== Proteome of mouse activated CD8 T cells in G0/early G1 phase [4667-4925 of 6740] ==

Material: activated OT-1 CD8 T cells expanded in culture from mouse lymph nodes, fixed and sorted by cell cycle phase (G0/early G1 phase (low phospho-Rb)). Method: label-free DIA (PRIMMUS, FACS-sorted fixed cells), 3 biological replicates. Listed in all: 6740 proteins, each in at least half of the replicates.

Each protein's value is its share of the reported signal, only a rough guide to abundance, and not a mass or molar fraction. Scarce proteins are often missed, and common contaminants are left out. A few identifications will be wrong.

- Traf2, TNF receptor-associated factor 2  11 ppm
- Trim27, Zinc finger protein RFP  11 ppm
- Diaph2, Protein diaphanous homolog 2  11 ppm
- Mtnd5, NADH-ubiquinone oxidoreductase chain 5  11 ppm
- Gbe1, 1,4-alpha-glucan-branching enzyme  11 ppm
- Sh3bp2, SH3 domain-binding protein 2  11 ppm
- Trappc6b, Trafficking protein particle complex subunit 6B  11 ppm
- Ccnb2, G2/mitotic-specific cyclin-B2  11 ppm
- Ergic2, Endoplasmic reticulum-Golgi intermediate compartment protein 2  11 ppm
- Arhgap26, Rho GTPase-activating protein 26  11 ppm
- Arrdc1, Arrestin domain-containing protein 1  11 ppm
- Plaat3, Phospholipase A and acyltransferase 3  11 ppm
- Q3TTL0, Uncharacterized protein C3orf38 homolog  11 ppm
- Ralbp1, RalA-binding protein 1  11 ppm
- Creld2, Protein disulfide isomerase Creld2  11 ppm
- Calcoco1, Calcium-binding and coiled-coil domain-containing protein 1  11 ppm
- Pinx1, PIN2/TERF1-interacting telomerase inhibitor 1  11 ppm
- Kcnn4, Intermediate conductance calcium-activated potassium channel protein 4  11 ppm
- Uckl1, Uridine-cytidine kinase-like 1  11 ppm
- Prkdc, DNA-dependent protein kinase catalytic subunit  11 ppm
- Rbm15b, Putative RNA-binding protein 15B  11 ppm
- Ube3b, Ubiquitin-protein ligase E3B  11 ppm
- Supt7l, STAGA complex 65 subunit gamma  11 ppm
- Polr3b, DNA-directed RNA polymerase III subunit RPC2  11 ppm
- Trip10, Cdc42-interacting protein 4  11 ppm
- Ndufaf7, Protein arginine methyltransferase NDUFAF7, mitochondrial  11 ppm
- Smtn, Smoothelin  11 ppm
- Alkbh3, Alpha-ketoglutarate-dependent dioxygenase alkB homolog 3  11 ppm
- Rmc1, Regulator of MON1-CCZ1 complex  11 ppm
- Ptges2, Prostaglandin E synthase 2  11 ppm
- Slc35e1, Solute carrier family 35 member E1  11 ppm
- Gga3, ADP-ribosylation factor-binding protein GGA3  11 ppm
- Tsr2, Pre-rRNA-processing protein TSR2 homolog  11 ppm
- Rex1bd, Required for excision 1-B domain-containing protein  11 ppm
- Entpd5, Ectonucleoside triphosphate diphosphohydrolase 5  11 ppm
- Mrtfa, Myocardin-related transcription factor A  11 ppm
- Coq5, 2-methoxy-6-polyprenyl-1,4-benzoquinol methylase, mitochondrial  11 ppm
- Pou2f1, POU domain, class 2, transcription factor 1  11 ppm
- Triobp, TRIO and F-actin-binding protein  11 ppm
- Irf7, Interferon regulatory factor 7  11 ppm
- Zdhhc18, Palmitoyltransferase ZDHHC18  11 ppm
- Ano6, Anoctamin-6  11 ppm
- Phrf1, PHD and RING finger domain-containing protein 1  11 ppm
- Kmt2b, Histone-lysine N-methyltransferase 2B  11 ppm
- Casc3, Protein CASC3  11 ppm
- Pex6, Peroxisomal ATPase PEX6  11 ppm
- Cks1b, Cyclin-dependent kinases regulatory subunit 1  11 ppm
- Caap1, Caspase activity and apoptosis inhibitor 1  11 ppm
- Opa3, Optic atrophy 3 protein homolog  11 ppm
- Pip5k1a, Phosphatidylinositol 4-phosphate 5-kinase type-1 alpha  11 ppm
- Alg9, Alpha-1,2-mannosyltransferase ALG9  11 ppm
- Rhbdd1, Rhomboid-related protein 4  11 ppm
- Golim4, Golgi integral membrane protein 4  11 ppm
- P33monox, Putative monooxygenase p33MONOX  11 ppm
- Fam193b, Protein FAM193B  11 ppm
- Limk2, LIM domain kinase 2  11 ppm
- Mboat7, Membrane-bound acylglycerophosphatidylinositol O-acyltransferase MBOAT7  11 ppm
- Zfp809, Zinc finger protein 809  11 ppm
- Kdm6a, Lysine-specific demethylase 6A  11 ppm
- Eef1akmt4, EEF1A lysine methyltransferase 4  11 ppm
- Trappc13, Trafficking protein particle complex subunit 13  11 ppm
- Fam76a, Protein FAM76A  11 ppm
- Ptgr2, Prostaglandin reductase 2  11 ppm
- Gtf2h1, General transcription factor IIH subunit 1  11 ppm
- Ifnar2, Interferon alpha/beta receptor 2  11 ppm
- Plek, Pleckstrin  11 ppm
- Bckdk, Branched-chain alpha-ketoacid dehydrogenase kinase  11 ppm
- Lrrc41, Leucine-rich repeat-containing protein 41  11 ppm
- Dcaf5, DDB1- and CUL4-associated factor 5  11 ppm
- Tjap1, Tight junction-associated protein 1  11 ppm
- Relch, RAB11-binding protein RELCH  11 ppm
- Nktr, NK-tumor recognition protein  11 ppm
- Rnf25, E3 ubiquitin-protein ligase RNF25  11 ppm
- Fbxo7, F-box only protein 7  11 ppm
- Vps33a, Vacuolar protein sorting-associated protein 33A  11 ppm
- Arl14ep, ARL14 effector protein  11 ppm
- B4galt7, Beta-1,4-galactosyltransferase 7  11 ppm
- Fech, Ferrochelatase, mitochondrial  10 ppm
- Arfip2, Arfaptin-2  10 ppm
- Galt, Galactose-1-phosphate uridylyltransferase  10 ppm
- Chid1, Chitinase domain-containing protein 1  10 ppm
- Acsl1, Long-chain-fatty-acid--CoA ligase 1  10 ppm
- Gabarap, Gamma-aminobutyric acid receptor-associated protein  10 ppm
- Papolg, Poly(A) polymerase gamma  10 ppm
- Pcgf1, Polycomb group RING finger protein 1  10 ppm
- Cdk19, Cyclin-dependent kinase 19  10 ppm
- Drosha, Ribonuclease 3  10 ppm
- Nrde2, Nuclear exosome regulator NRDE2  10 ppm
- Sesn2, Sestrin-2  10 ppm
- Uhrf2, E3 ubiquitin-protein ligase UHRF2  10 ppm
- Spice1, Spindle and centriole-associated protein 1  10 ppm
- Rictor, Rapamycin-insensitive companion of mTOR  10 ppm
- Kdm4c, Lysine-specific demethylase 4C  10 ppm
- B3galt6, Beta-1,3-galactosyltransferase 6  10 ppm
- Fbxw11, F-box/WD repeat-containing protein 11  10 ppm
- Sacs, Sacsin  10 ppm
- Sirt6, NAD-dependent protein deacylase sirtuin-6  10 ppm
- Naf1, H/ACA ribonucleoprotein complex non-core subunit NAF1  10 ppm
- Scoc, Short coiled-coil protein  10 ppm
- Rnf220, E3 ubiquitin-protein ligase Rnf220  10 ppm
- Polr1h, DNA-directed RNA polymerase I subunit RPA12  10 ppm
- Panx1, Pannexin-1  10 ppm
- Agpat4, 1-acyl-sn-glycerol-3-phosphate acyltransferase delta  10 ppm
- Sh2d1a, SH2 domain-containing protein 1A  10 ppm
- Slc9a8, Sodium/hydrogen exchanger 8  10 ppm
- Atxn1, Ataxin-1  10 ppm
- Rad54l, DNA repair and recombination protein RAD54-like  10 ppm
- Dlgap4, Disks large-associated protein 4  10 ppm
- Terf1, Telomeric repeat-binding factor 1  10 ppm
- Lsm11, U7 snRNA-associated Sm-like protein LSm11  10 ppm
- Kcna3, Potassium voltage-gated channel subfamily A member 3  10 ppm
- Plxdc1, Plexin domain-containing protein 1  10 ppm
- Polr3k, DNA-directed RNA polymerase III subunit RPC10  10 ppm
- Slbp, Histone RNA hairpin-binding protein  10 ppm
- Cep97, Centrosomal protein of 97 kDa  10 ppm
- Ppm1d, Protein phosphatase 1D  10 ppm
- Sp2, Transcription factor Sp2  10 ppm
- Farp1, FERM, ARHGEF and pleckstrin domain-containing protein 1  10 ppm
- Ftl1, Ferritin light chain 1  10 ppm
- Mfsd6, Major facilitator superfamily domain-containing protein 6  10 ppm
- Tubb4a, Tubulin beta-4A chain  10 ppm
- Map2k7, Dual specificity mitogen-activated protein kinase kinase 7  10 ppm
- Cox20, Cytochrome c oxidase assembly protein COX20, mitochondrial  10 ppm
- Laptm4a, Lysosomal-associated transmembrane protein 4A  10 ppm
- Rptor, Regulatory-associated protein of mTOR  10 ppm
- Hint3, Adenosine 5'-monophosphoramidase HINT3  10 ppm
- Whr1, Winged helix repair factor 1  10 ppm
- Ptpn12, Tyrosine-protein phosphatase non-receptor type 12  10 ppm
- Gigyf1, GRB10-interacting GYF protein 1  10 ppm
- Haao, 3-hydroxyanthranilate 3,4-dioxygenase  10 ppm
- Uxs1, UDP-glucuronic acid decarboxylase 1  10 ppm
- Slc39a7, Zinc transporter SLC39A7  10 ppm
- Q9D7E4, UPF0449 protein C19orf25 homolog  10 ppm
- Traf3ip2, E3 ubiquitin ligase TRAF3IP2  10 ppm
- Tlk1, Serine/threonine-protein kinase tousled-like 1  10 ppm
- Znf609, Zinc finger protein 609  10 ppm
- Cdt1, DNA replication factor Cdt1  10 ppm
- Lsm14b, Protein LSM14 homolog B  10 ppm
- Pop5, Ribonuclease P/MRP protein subunit POP5  10 ppm
- Mrpl34, Large ribosomal subunit protein bL34m  10 ppm
- Dnajc5, DnaJ homolog subfamily C member 5  10 ppm
- Tbc1d22a, TBC1 domain family member 22A  10 ppm
- Fastkd2, FAST kinase domain-containing protein 2, mitochondrial  10 ppm
- Ptma, Prothymosin alpha  10 ppm
- Glipr1, Glioma pathogenesis-related protein 1  10 ppm
- Ech1, Delta(3,5)-Delta(2,4)-dienoyl-CoA isomerase, mitochondrial  10 ppm
- Casp7, Caspase-7  10 ppm
- Ggt1, Glutathione hydrolase 1 proenzyme  10 ppm
- Hdac10, Polyamine deacetylase HDAC10  10 ppm
- Bcl7b, B-cell CLL/lymphoma 7 protein family member B  10 ppm
- D17h6s53e, Uncharacterized protein C6orf47 homolog  10 ppm
- Pi4kb, Phosphatidylinositol 4-kinase beta  10 ppm
- Knstrn, Small kinetochore-associated protein  10 ppm
- Lyrm4, LYR motif-containing protein 4  10 ppm
- Slc35b3, Adenosine 3'-phospho 5'-phosphosulfate transporter 2  10 ppm
- Trim65, E3 ubiquitin-protein ligase TRIM65  10 ppm
- Nfx1, Transcriptional repressor NF-X1  10 ppm
- Tp53rkb, EKC/KEOPS complex subunit Tp53rkb  10 ppm
- Pgs1, CDP-diacylglycerol--glycerol-3-phosphate 3-phosphatidyltransferase, mitochondrial  10 ppm
- Mif4gd, MIF4G domain-containing protein  10 ppm
- Ly75, Lymphocyte antigen 75  10 ppm
- Bcl9l, B-cell CLL/lymphoma 9-like protein  10 ppm
- Gnaq, Guanine nucleotide-binding protein G(q) subunit alpha  10 ppm
- Trex1, Three-prime repair exonuclease 1  10 ppm
- Rabac1, Prenylated Rab acceptor protein 1  10 ppm
- Gstk1, Glutathione S-transferase kappa 1  10 ppm
- Ubxn6, UBX domain-containing protein 6  10 ppm
- Mapk7, Mitogen-activated protein kinase 7  10 ppm
- Gpr89, Golgi pH regulator  10 ppm
- St14, Suppressor of tumorigenicity 14 protein homolog  9.9 ppm
- Tonsl, Tonsoku-like protein  9.9 ppm
- Chmp6, Charged multivesicular body protein 6  9.9 ppm
- Eeig1, Early estrogen-induced gene 1 protein  9.9 ppm
- Hif1an, Hypoxia-inducible factor 1-alpha inhibitor  9.9 ppm
- Gse1, Genetic suppressor element 1  9.9 ppm
- Utp14b, U3 small nucleolar RNA-associated protein 14 homolog B  9.9 ppm
- Cacul1, CDK2-associated and cullin domain-containing protein 1  9.9 ppm
- Dtnb, Dystrobrevin beta  9.9 ppm
- Wdtc1, WD and tetratricopeptide repeats protein 1  9.9 ppm
- Q922M7, Ashwin  9.9 ppm
- Trabd, TraB domain-containing protein  9.9 ppm
- Prkrip1, PRKR-interacting protein 1  9.8 ppm
- Rp2, Protein XRP2  9.8 ppm
- Smg9, Nonsense-mediated mRNA decay factor SMG9  9.8 ppm
- Ntrk1, High affinity nerve growth factor receptor  9.8 ppm
- Tcf20, Transcription factor 20  9.8 ppm
- Ddhd2, Triacylglycerol hydrolase DDHD2  9.8 ppm
- Tefm, Transcription elongation factor, mitochondrial  9.8 ppm
- Crip2, Cysteine-rich protein 2  9.8 ppm
- Ppp1r14b, Protein phosphatase 1 regulatory subunit 14B  9.8 ppm
- Prkci, Protein kinase C iota type  9.8 ppm
- Ice1, Little elongation complex subunit 1  9.8 ppm
- Dennd11, DENN domain-containing protein 11  9.8 ppm
- Nfil3, Nuclear factor interleukin-3-regulated protein  9.8 ppm
- Taf1d, TATA box-binding protein-associated factor RNA polymerase I subunit D  9.8 ppm
- Rab11fip1, Rab11 family-interacting protein 1  9.8 ppm
- Cmah, Cytidine monophosphate-N-acetylneuraminic acid hydroxylase  9.8 ppm
- Zcchc2, Zinc finger CCHC domain-containing protein 2  9.8 ppm
- Peli1, E3 ubiquitin-protein ligase pellino homolog 1  9.8 ppm
- Ankzf1, tRNA endonuclease ANKZF1  9.8 ppm
- Syvn1, E3 ubiquitin-protein ligase synoviolin  9.8 ppm
- Gnptab, N-acetylglucosamine-1-phosphotransferase subunits alpha/beta  9.8 ppm
- Mtmr2, Phosphatidylinositol-3,5-bisphosphate 3-phosphatase MTMR2  9.8 ppm
- Znf771, Zinc finger protein 771  9.7 ppm
- Nes, Nestin  9.7 ppm
- Map3k5, Mitogen-activated protein kinase kinase kinase 5  9.7 ppm
- Blm, RecQ-like DNA helicase BLM  9.7 ppm
- Ankrd28, Serine/threonine-protein phosphatase 6 regulatory ankyrin repeat subunit A  9.7 ppm
- Clk2, Dual specificity protein kinase CLK2  9.7 ppm
- Nepro, Nucleolus and neural progenitor protein  9.7 ppm
- Map3k2, Mitogen-activated protein kinase kinase kinase 2  9.7 ppm
- Socs2, Suppressor of cytokine signaling 2  9.7 ppm
- Dph6, Diphthine--ammonia ligase  9.7 ppm
- L3mbtl2, Lethal(3)malignant brain tumor-like protein 2  9.7 ppm
- Gps2, G protein pathway suppressor 2  9.7 ppm
- Ccdc174, Coiled-coil domain-containing protein 174  9.7 ppm
- Zmat3, Zinc finger matrin-type protein 3  9.7 ppm
- Kansl3, KAT8 regulatory NSL complex subunit 3  9.7 ppm
- Rybp, RING1 and YY1-binding protein  9.7 ppm
- Txnrd2, Thioredoxin reductase 2, mitochondrial  9.7 ppm
- Secisbp2, Selenocysteine insertion sequence-binding protein 2  9.7 ppm
- Agpat1, 1-acyl-sn-glycerol-3-phosphate acyltransferase alpha  9.7 ppm
- Pycr1, Pyrroline-5-carboxylate reductase 1, mitochondrial  9.6 ppm
- Rinl, Ras and Rab interactor-like protein  9.6 ppm
- Smug1, Single-strand selective monofunctional uracil DNA glycosylase  9.6 ppm
- Med19, Mediator of RNA polymerase II transcription subunit 19  9.6 ppm
- Slc6a6, Sodium- and chloride-dependent taurine transporter  9.6 ppm
- Klc4, Kinesin light chain 4  9.6 ppm
- Mthfsd, Methenyltetrahydrofolate synthase domain-containing protein  9.6 ppm
- Pex1, Peroxisomal ATPase PEX1  9.6 ppm
- Trappc10, Trafficking protein particle complex subunit 10  9.6 ppm
- Trappc6a, Trafficking protein particle complex subunit 6A  9.6 ppm
- Gemin6, Gem-associated protein 6  9.6 ppm
- Atg4b, Cysteine protease ATG4B  9.6 ppm
- Rad9a, Cell cycle checkpoint control protein RAD9A  9.6 ppm
- Dap, Death-associated protein 1  9.6 ppm
- Cebpb, CCAAT/enhancer-binding protein beta  9.6 ppm
- Bcs1l, Mitochondrial chaperone BCS1  9.6 ppm
- Cul4a, Cullin-4A  9.6 ppm
- Dcun1d3, DCN1-like protein 3  9.6 ppm
- Tmem97, Sigma intracellular receptor 2  9.5 ppm
- Milr1, Allergin-1  9.5 ppm
- Chka, Choline kinase alpha  9.5 ppm
- Tmem41b, Transmembrane protein 41B  9.5 ppm
- Golph3l, Golgi phosphoprotein 3-like  9.5 ppm
- Abca2, ATP-binding cassette sub-family A member 2  9.5 ppm
- Atp2c1, Calcium-transporting ATPase type 2C member 1  9.5 ppm
- Palm, Paralemmin-1  9.5 ppm
- Sell, L-selectin  9.5 ppm
- Brd9, Bromodomain-containing protein 9  9.5 ppm
- Usp34, Ubiquitin carboxyl-terminal hydrolase 34  9.5 ppm
- Wrap53, Telomerase Cajal body protein 1  9.5 ppm
- Prcp, Lysosomal Pro-X carboxypeptidase  9.5 ppm
- Slc39a14, Metal cation symporter ZIP14  9.5 ppm
- Aida, Axin interactor, dorsalization-associated protein  9.5 ppm
- Armt1, Damage-control phosphatase ARMT1  9.5 ppm
- Ksr1, Kinase suppressor of Ras 1  9.5 ppm
- Golga1, Golgin subfamily A member 1  9.5 ppm
- Phactr4, Phosphatase and actin regulator 4  9.5 ppm